# Cricetulus griseus Galm, Aldose 1-epimerase

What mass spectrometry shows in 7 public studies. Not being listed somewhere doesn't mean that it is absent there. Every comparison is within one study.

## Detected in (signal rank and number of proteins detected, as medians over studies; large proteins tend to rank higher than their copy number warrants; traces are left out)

• CHO-K1 cells — rank 1100 of 3700 (4 studies, 300 to 2500)
• CHO cells — rank 680 of 1100 (1 study)

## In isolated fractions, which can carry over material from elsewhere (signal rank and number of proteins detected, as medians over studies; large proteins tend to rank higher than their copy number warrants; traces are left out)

• CHO cells, culture medium — rank 250 of 1400 (1 study)

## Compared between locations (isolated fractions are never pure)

• small extracellular vesicles vs soluble host cell protein, late death phase, in Cricetulus griseus CHO-K1 cells: quantified only in HCP late death (n=2)